## Fam49a (Family with sequence similarity 49, member A), Rattus norvegicus

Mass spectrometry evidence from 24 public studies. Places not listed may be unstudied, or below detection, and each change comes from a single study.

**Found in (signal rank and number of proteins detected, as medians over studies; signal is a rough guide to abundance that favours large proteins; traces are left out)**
  cortical neurons | rank 870 of 3300 (2 studies, 750 to 990)
  medial amygdala | rank 1100 of 4500 (1 study)
  hippocampus | rank 1200 of 4400 (7 studies, 560 to 2700)
  neocortex | rank 1000 of 3300 (1 study)
  nucleus accumbens | rank 1500 of 4600 (1 study)
  medial prefrontal cortex | rank 1700 of 4500 (1 study)
  frontal cortex | rank 1900 of 5800 (2 studies, 990 to 2900)
  oligodendrocyte precursor cells | rank 1700 of 3400 (1 study)
  primitive heart tube | rank 2500 of 7100 (1 study)
  thymus | rank 1900 of 3800 (1 study)
  cardiomyocytes | rank 2400 of 5500 (1 study)
  heart left ventricle | rank 1800 of 3300 (1 study)
  right atrium | rank 2600 of 5700 (1 study)
  left atrium | rank 2700 of 5600 (1 study)
  left ventricle | rank 2900 of 5400 (1 study)
  right ventricle | rank 2900 of 5300 (1 study)
  Sertoli cells | rank 2800 of 4400 (1 study)
  heart | rank 3400 of 5500 (2 studies, 2900 to 4000)
  neurointermediate lobe of pituitary | rank 4000 of 7400 (2 studies, 3700 to 4200)

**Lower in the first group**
  thapsigargin 200 nM (24 h) vs untreated — rat INS-1E insulinoma cells — 1.3× (n=2)